## Proteome of uninfected VeroE6 African green monkey kidney cells (1 to 218 of 3063)

VeroE6 is a kidney epithelial cell line from the African green monkey (Chlorocebus sabaeus) that is widely used to grow SARS-CoV-2. Vero cells cannot make type I interferons, which helps many viruses replicate in them. This whole cell lysate from uninfected cells serves as the baseline for infected cells and for virus particles released into the culture medium.

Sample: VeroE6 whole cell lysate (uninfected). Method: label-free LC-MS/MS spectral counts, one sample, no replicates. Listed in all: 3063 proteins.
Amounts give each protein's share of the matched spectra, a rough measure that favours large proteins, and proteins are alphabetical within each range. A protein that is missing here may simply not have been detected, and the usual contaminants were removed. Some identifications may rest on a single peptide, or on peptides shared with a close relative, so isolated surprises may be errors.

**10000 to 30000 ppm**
XP_008000044.1 (PREDICTED plectin isoform X13).

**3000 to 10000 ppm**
NP_001317202.1 (actin, cytoplasmic 1); XP_007963934.1 (PREDICTED LOW QUALITY PROTEIN 60 kDa heat shock protein, mitochondrial); XP_007965533.1 (PREDICTED glyceraldehyde-3-phosphate dehydrogenase); XP_007968819.1 (PREDICTED spectrin beta chain, non-erythrocytic 1 isoform X1); XP_007968976.1 (PREDICTED leucine-rich PPR motif-containing protein, mitochondrial); XP_007970588.1 (PREDICTED heat shock protein HSP 90-beta); XP_007971395.1 (PREDICTED tubulin beta chain); XP_007971587.1 (PREDICTED histone H2B type 1-O); XP_007972341.1 (PREDICTED ATP synthase subunit alpha, mitochondrial); XP_007973837.1 (PREDICTED myosin-9); XP_007978852.1 (PREDICTED alpha-enolase); XP_007981045.1 (PREDICTED filamin-C isoform X1).
XP_007986069.1 (PREDICTED cytoplasmic dynein 1 heavy chain 1); XP_007988660.1 (PREDICTED ras GTPase-activating-like protein IQGAP1); XP_007991325.1 (PREDICTED filamin-A isoform X1); XP_007993060.1 (PREDICTED elongation factor 2); XP_007998408.1 (PREDICTED LOW QUALITY PROTEIN keratin, type II cytoskeletal 8-like); XP_007998753.1 (PREDICTED DNA-dependent protein kinase catalytic subunit isoform X1); XP_008000443.1 (PREDICTED peptidyl-prolyl cis-trans isomerase A); XP_008000588.1 (PREDICTED vimentin); XP_008001316.1 (PREDICTED tubulin alpha-1B chain); XP_008001891.1 (PREDICTED ATP synthase subunit beta, mitochondrial); XP_008003567.1 (PREDICTED keratin, type I cytoskeletal 18); XP_008004447.1 (PREDICTED 78 kDa glucose-regulated protein).
XP_008008171.1 (PREDICTED profilin-1); XP_008009437.1 (PREDICTED clathrin heavy chain 1 isoform X1); XP_008011433.1 (PREDICTED actin, cytoplasmic 2); XP_008011526.1 (PREDICTED fatty acid synthase); XP_008011636.1 (PREDICTED ATP-citrate synthase); XP_008011674.1 (PREDICTED elongation factor 1-alpha 1); XP_008014586.1 (PREDICTED annexin A2); XP_008015592.1 (PREDICTED pyruvate kinase PKM); XP_008019453.1 (PREDICTED heat shock cognate 71 kDa protein isoform X1).

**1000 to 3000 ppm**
XP_007958255.1 (PREDICTED heat shock protein 105 kDa isoform X1); XP_007958912.1 (PREDICTED importin-5); XP_007959388.1 (PREDICTED T-complex protein 1 subunit epsilon isoform X1); XP_007960005.1 (PREDICTED V-type proton ATPase subunit B, brain isoform); XP_007961153.1 (PREDICTED vinculin isoform X1); XP_007961417.1 (PREDICTED putative hexokinase HKDC1 isoform X2); XP_007961777.1 (PREDICTED LOW QUALITY PROTEIN myoferlin); XP_007962429.1 (PREDICTED eukaryotic translation initiation factor 3 subunit A isoform X1); XP_007962665.1 (PREDICTED glutathione S-transferase P isoform X2); XP_007963054.1 (PREDICTED pyruvate kinase PKM); XP_007963857.1 (PREDICTED T-complex protein 1 subunit theta); XP_007963860.1 (PREDICTED signal transducer and activator of transcription 1-alpha\beta); XP_007964393.1 (PREDICTED X-ray repair cross-complementing protein 5); XP_007964808.1 (PREDICTED nucleolin); XP_007965538.1 (PREDICTED chromodomain-helicase-DNA-binding protein 4 isoform X1); XP_007965614.1 (PREDICTED triosephosphate isomerase); XP_007965638.1 (PREDICTED prohibitin-2); XP_007966066.1 (PREDICTED L-lactate dehydrogenase B chain); XP_007966394.1 (PREDICTED erythrocyte band 7 integral membrane protein).
XP_007966436.1 (PREDICTED serine\threonine-protein phosphatase PP1-alpha catalytic subunit); XP_007966650.1 (PREDICTED thioredoxin); XP_007966967.1 (PREDICTED talin-1 isoform X2); XP_007967062.1 (PREDICTED transitional endoplasmic reticulum ATPase isoform X1); XP_007967690.1 (PREDICTED retinal dehydrogenase 1 isoform X1); XP_007967804.1 (PREDICTED heterogeneous nuclear ribonucleoprotein K); XP_007968538.1 (PREDICTED annexin A4); XP_007968690.1 (PREDICTED exportin-1 isoform X1); XP_007969353.1 (PREDICTED CAD protein); XP_007969440.1 (PREDICTED trifunctional enzyme subunit alpha, mitochondrial); XP_007969684.1 (PREDICTED protein disulfide-isomerase A6 isoform X1); XP_007969797.1 (PREDICTED 40S ribosomal protein S7); XP_007969891.1 (PREDICTED 40S ribosomal protein SA isoform X1); XP_007971081.1 (PREDICTED 40S ribosomal protein S10); XP_007971270.1 (PREDICTED heat shock 70 kDa protein 1A\1B); XP_007971275.1 (PREDICTED valine--tRNA ligase isoform X1); XP_007971329.1 (PREDICTED spliceosome RNA helicase DDX39B isoform X1); XP_007971679.1 (PREDICTED histone H3.1-like); XP_007972116.1 (PREDICTED uncharacterized protein LOC103222374).
XP_007972183.1 (PREDICTED NAD-dependent malic enzyme, mitochondrial); XP_007973902.1 (PREDICTED galectin-1); XP_007974103.1 (PREDICTED aconitate hydratase, mitochondrial isoform X1); XP_007974110.1 (PREDICTED X-ray repair cross-complementing protein 6); XP_007974741.1 (PREDICTED transgelin-2); XP_007974933.1 (PREDICTED lamin); XP_007974959.1 (PREDICTED T-complex protein 1 subunit gamma); XP_007975237.1 (PREDICTED interleukin enhancer-binding factor 2 isoform X1); XP_007975502.1 (PREDICTED Na(+)\H(+) exchange regulatory cofactor NHE-RF3 isoform X1); XP_007975629.1 (PREDICTED sodium\potassium-transporting ATPase subunit alpha-1 isoform X1); XP_007976654.1 (PREDICTED phosphoglucomutase-1 isoform X1); XP_007976787.1 (PREDICTED cofilin-1); XP_007977146.1 (PREDICTED peroxiredoxin-1); XP_007977473.1 (PREDICTED adenylyl cyclase-associated protein 1 isoform X1); XP_007979449.1 (PREDICTED T-complex protein 1 subunit zeta); XP_007979624.1 (PREDICTED 2-oxoglutarate dehydrogenase, mitochondrial isoform X3); XP_007979909.1 (PREDICTED glycine--tRNA ligase); XP_007980023.1 (PREDICTED heterogeneous nuclear ribonucleoproteins A2\B1 isoform X1); XP_007980290.1 (PREDICTED calcium-binding mitochondrial carrier protein Aralar2 isoform X1).
XP_007980479.1 (PREDICTED multidrug resistance protein 1 isoform X1); XP_007981013.1 (PREDICTED staphylococcal nuclease domain-containing protein 1); XP_007981166.1 (PREDICTED aldose reductase); XP_007981545.1 (PREDICTED protein disulfide-isomerase A4); XP_007982640.1 (PREDICTED aminoacylase-1 isoform X2); XP_007982765.1 (PREDICTED transketolase); XP_007982956.1 (PREDICTED filamin-B isoform X1); XP_007983633.1 (PREDICTED dolichyl-diphosphooligosaccharide--protein glycosyltransferase subunit 1); XP_007983965.1 (PREDICTED V-type proton ATPase catalytic subunit A); XP_007985129.1 (PREDICTED nesprin-2 isoform X1); XP_007985145.1 (PREDICTED C-1-tetrahydrofolate synthase, cytoplasmic isoform X1); XP_007986070.1 (PREDICTED heat shock protein HSP 90-alpha); XP_007986456.1 (PREDICTED LOW QUALITY PROTEIN poly); XP_007987159.1 (PREDICTED elongation factor Tu, mitochondrial isoform X1); XP_007987226.1 (PREDICTED phosphoglycerate mutase 1); XP_007987439.1 (PREDICTED ATP-dependent RNA helicase A isoform X1); XP_007988200.1 (PREDICTED heterogeneous nuclear ribonucleoprotein U isoform X1); XP_007988856.1 (PREDICTED purine nucleoside phosphorylase); XP_007988925.1 (PREDICTED heterogeneous nuclear ribonucleoproteins C1\C2 isoform X3).
XP_007989701.1 (PREDICTED ubiquitin-like modifier-activating enzyme 1 isoform X1); XP_007989972.1 (PREDICTED 3-hydroxyacyl-CoA dehydrogenase type-2); XP_007990111.1 (PREDICTED moesin isoform X1); XP_007990330.1 (PREDICTED phosphoglycerate kinase 1); XP_007991866.1 (PREDICTED splicing factor 3B subunit 3); XP_007992151.1 (PREDICTED peroxiredoxin-5, mitochondrial isoform X1); XP_007992732.1 (PREDICTED polypyrimidine tract-binding protein 1 isoform X4); XP_007993125.1 (PREDICTED lon protease homolog, mitochondrial isoform X1); XP_007993434.1 (PREDICTED interleukin enhancer-binding factor 3 isoform X1); XP_007993639.1 (PREDICTED LOW QUALITY PROTEIN neutral alpha-glucosidase AB); XP_007993643.1 (PREDICTED calreticulin); XP_007993749.1 (PREDICTED elongation factor 1-gamma); XP_007994258.1 (PREDICTED heterogeneous nuclear ribonucleoprotein M); XP_007994447.1 (PREDICTED glucose-6-phosphate isomerase); XP_007994903.1 (PREDICTED alpha-actinin-4 isoform X1); XP_007996048.1 (PREDICTED serine\threonine-protein phosphatase 2A 65 kDa regulatory subunit A alpha isoform); XP_007996635.1 (PREDICTED 40S ribosomal protein S5); XP_007997880.1 (PREDICTED annexin A5); XP_007999422.1 (PREDICTED 14-3-3 protein zeta\delta).
XP_007999969.1 (PREDICTED nicotinate phosphoribosyltransferase isoform X1); XP_008000366.1 (PREDICTED rab GDP dissociation inhibitor beta); XP_008001692.1 (PREDICTED heterogeneous nuclear ribonucleoprotein A1 isoform X1); XP_008001835.1 (PREDICTED citrate synthase, mitochondrial isoform X1); XP_008002130.1 (PREDICTED cullin-associated NEDD8-dissociated protein 1); XP_008002179.1 (PREDICTED T-complex protein 1 subunit beta isoform X1); XP_008002644.1 (PREDICTED endoplasmin); XP_008003024.1 (PREDICTED L-lactate dehydrogenase A chain isoform X1); XP_008003112.1 (PREDICTED translational activator GCN1); XP_008003113.1 (PREDICTED 60S acidic ribosomal protein P0); XP_008004116.1 (PREDICTED argininosuccinate synthase isoform X1); XP_008004227.1 (PREDICTED spectrin alpha chain, non-erythrocytic 1 isoform X1); XP_008004231.1 (PREDICTED spectrin alpha chain, non-erythrocytic 1 isoform X4); XP_008004710.1 (PREDICTED heterogeneous nuclear ribonucleoprotein Q isoform X1); XP_008005189.1 (PREDICTED 40S ribosomal protein S12); XP_008005904.1 (PREDICTED ezrin); XP_008005919.1 (PREDICTED T-complex protein 1 subunit alpha); XP_008006160.1 (PREDICTED U5 small nuclear ribonucleoprotein 200 kDa helicase); XP_008007621.1 (PREDICTED programmed cell death 6-interacting protein isoform X2).
XP_008007752.1 (PREDICTED neuroblast differentiation-associated protein AHNAK); XP_008007977.1 (PREDICTED pre-mRNA-processing-splicing factor 8); XP_008007997.1 (PREDICTED 14-3-3 protein epsilon isoform X1); XP_008008172.1 (PREDICTED beta-enolase isoform X1); XP_008008366.1 (PREDICTED eukaryotic initiation factor 4A-I); XP_008008490.1 (PREDICTED myosin-10 isoform X1); XP_008009630.1 (PREDICTED nucleoside diphosphate kinase B isoform X1); XP_008010572.1 (PREDICTED 116 kDa U5 small nuclear ribonucleoprotein component); XP_008011137.1 (PREDICTED puromycin-sensitive aminopeptidase isoform X1); XP_008011140.1 (PREDICTED importin subunit beta-1); XP_008011251.1 (PREDICTED prohibitin); XP_008011381.1 (PREDICTED E3 ubiquitin-protein ligase RNF213 isoform X1); XP_008011467.1 (PREDICTED protein disulfide-isomerase isoform X1); XP_008012684.1 (PREDICTED core histone macro-H2A.1 isoform X1); XP_008012753.1 (PREDICTED stress-70 protein, mitochondrial); XP_008012777.1 (PREDICTED exportin-2); XP_008013036.1 (PREDICTED leucine--tRNA ligase, cytoplasmic isoform X1); XP_008013066.1 (PREDICTED dihydropyrimidinase-related protein 3 isoform X1); XP_008013478.1 (PREDICTED nucleophosmin isoform X1).
XP_008013706.1 (PREDICTED LOW QUALITY PROTEIN heterogeneous nuclear ribonucleoprotein H); XP_008013709.1 (PREDICTED calnexin); XP_008015011.1 (PREDICTED protein disulfide-isomerase A3); XP_008015319.1 (PREDICTED actin, alpha cardiac muscle 1); XP_008015799.1 (PREDICTED UDP-glucose 6-dehydrogenase); XP_008016505.1 (PREDICTED LOW QUALITY PROTEIN general transcription factor II-I); XP_008016570.1 (PREDICTED malate dehydrogenase, mitochondrial isoform X1); XP_008017609.1 (PREDICTED ADP\ATP translocase 2); XP_008018361.1 (PREDICTED 40S ribosomal protein S3); XP_008018373.1 (PREDICTED serpin H1 isoform X1); XP_008019347.1 (PREDICTED histone H2AX); XP_008019537.1 (PREDICTED adenosylhomocysteinase isoform X1).

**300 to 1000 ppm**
XP_007963506.1 (PREDICTED lupus La protein); XP_007963872.1 (PREDICTED unconventional myosin-Ib isoform X1); XP_007963930.1 (PREDICTED splicing factor 3B subunit 1 isoform X1); XP_007964360.1 (PREDICTED bifunctional purine biosynthesis protein PURH isoform X1); XP_007965254.1 (PREDICTED 26S proteasome non-ATPase regulatory subunit 1); XP_007967694.1 (PREDICTED annexin A1); XP_007967928.1 (PREDICTED isoleucine--tRNA ligase, cytoplasmic); XP_007968417.1 (PREDICTED T-complex protein 1 subunit eta isoform X1); XP_007968626.1 (PREDICTED ras-related protein Rab-1A isoform X1); XP_007968684.1 (PREDICTED T-complex protein 1 subunit delta).
XP_007969437.1 (PREDICTED trifunctional enzyme subunit beta, mitochondrial); XP_007970096.1 (PREDICTED 26S proteasome non-ATPase regulatory subunit 2); XP_007972905.1 (PREDICTED tubulin beta-6 chain); XP_007973951.1 (PREDICTED probable ATP-dependent RNA helicase DDX17 isoform X1); XP_007975340.1 (PREDICTED protein S100-A10 isoform X2); XP_007976449.1 (PREDICTED medium-chain specific acyl-CoA dehydrogenase, mitochondrial); XP_007977649.1 (PREDICTED splicing factor, proline- and glutamine-rich isoform X1); XP_007977721.1 (PREDICTED adenylate kinase 2, mitochondrial isoform X1); XP_007977723.1 (PREDICTED adenylate kinase 2, mitochondrial isoform X3); XP_007979397.1 (PREDICTED 6-phosphogluconate dehydrogenase, decarboxylating).
XP_007980205.1 (PREDICTED adseverin); XP_007986596.1 (PREDICTED bifunctional glutamate\proline--tRNA ligase isoform X1); XP_007991753.1 (PREDICTED transaldolase); XP_007992807.1 (PREDICTED 40S ribosomal protein S15 isoform X1); XP_007996684.1 (PREDICTED FACT complex subunit SSRP1); XP_007997666.1 (PREDICTED hydroxyacyl-coenzyme A dehydrogenase, mitochondrial); XP_007999065.1 (PREDICTED 60S ribosomal protein L7); XP_007999421.1 (PREDICTED polyadenylate-binding protein 1); XP_008001934.1 (PREDICTED serine hydroxymethyltransferase, mitochondrial isoform X3); XP_008002253.1 (PREDICTED nucleosome assembly protein 1-like 1 isoform X1).
XP_008002939.1 (PREDICTED aldehyde dehydrogenase, mitochondrial isoform X1); XP_008003680.1 (PREDICTED tubulin beta-4B chain); XP_008009258.1 (PREDICTED AP-2 complex subunit beta isoform X1); XP_008012745.1 (PREDICTED catenin alpha-1 isoform X1); XP_008012801.1 (PREDICTED matrin-3 isoform X1); XP_008016220.1 (PREDICTED dolichyl-diphosphooligosaccharide--protein glycosyltransferase subunit 2 isoform X1); XP_008016438.1 (PREDICTED beta-glucuronidase); XP_008016593.1 (PREDICTED heat shock protein beta-1); XP_008019332.1 (PREDICTED hypoxia up-regulated protein 1 isoform X1).

Glycolytic enzymes (alpha-enolase, pyruvate kinase PKM, GAPDH, phosphoglycerate kinase 1), cytoskeletal proteins (plectin, vimentin, myosin-9, actin, tubulin) and chaperones such as HSP60, HSC70 and HSP90-beta dominate the top of the list, as expected for a proliferating cell line. Keratin 18 fits the epithelial origin of these cells.